## A0A3B5XWM4 – Acyl-coenzyme A oxidase 4 peroxisomal, Triticum aestivum

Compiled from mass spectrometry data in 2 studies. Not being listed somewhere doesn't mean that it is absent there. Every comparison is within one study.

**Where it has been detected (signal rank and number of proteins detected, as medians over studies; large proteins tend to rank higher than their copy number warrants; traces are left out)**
* root	no. 900 of 6100 (1 study)
* yeast bread (Triticum aestivum with Saccharomyces cerevisiae)	no. 770 of 1400 (1 study)
* sourdough (microbial community with Triticum aestivum)	no. 1200 of 2500 (1 study)